**rpl32e, 50S ribosomal protein L32e, Haloferax volcanii**

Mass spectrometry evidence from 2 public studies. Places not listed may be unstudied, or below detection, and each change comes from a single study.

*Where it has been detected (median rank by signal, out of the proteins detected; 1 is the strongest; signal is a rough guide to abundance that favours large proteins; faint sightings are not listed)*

- cultured cells  rank 36 of 2200 (1 study)

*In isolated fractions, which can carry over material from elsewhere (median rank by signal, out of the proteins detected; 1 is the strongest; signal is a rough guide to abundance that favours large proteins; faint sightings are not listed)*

- cultured cells, membranes  rank 72 of 2200 (1 study)
- cultured cells, soluble fraction  rank 250 of 2200 (1 study)